== MANF Mesencephalic astrocyte derived neurotrophic factor, Equus caballus ==

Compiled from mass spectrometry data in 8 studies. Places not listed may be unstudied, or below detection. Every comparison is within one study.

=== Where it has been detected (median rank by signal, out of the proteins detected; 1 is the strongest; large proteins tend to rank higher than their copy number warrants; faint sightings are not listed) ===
yolk sac fluid | #240 of 660 (1 study)
myofibroblasts | #660 of 3200 (1 study)
superficial digital flexor tendon | #1100 of 4600 (1 study)
articular cartilage | #890 of 3000 (1 study)
right ventricle | #1300 of 4600 (1 study)
common digital extensor tendon | #1200 of 3800 (1 study)
right atrium | #1400 of 3900 (2 studies, 1300 to 1400)
endometrium | #990 of 2000 (1 study)
deep digital flexor tendon | #1400 of 3900 (1 study)
left ventricle | #1400 of 3600 (2 studies)
left atrium | #1400 of 3100 (3 studies, 1100 to 1600)